LOC119876513, T-complex protein 1 subunit eta, Canis lupus [A0A8C0SV37]

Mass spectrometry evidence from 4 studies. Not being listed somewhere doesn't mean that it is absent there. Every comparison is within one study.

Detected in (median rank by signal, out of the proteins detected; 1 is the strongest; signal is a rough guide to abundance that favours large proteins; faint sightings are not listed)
endothelial colony-forming cells — no. 550 of 7200 (1 study)

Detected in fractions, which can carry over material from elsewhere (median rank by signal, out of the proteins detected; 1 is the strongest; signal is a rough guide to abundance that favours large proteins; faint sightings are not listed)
adipose-derived mesenchymal stem cells, culture medium — no. 94 of 580 (2 studies, 91 to 96)
MDCK cells, extracellular vesicles — no. 110 of 780 (1 study)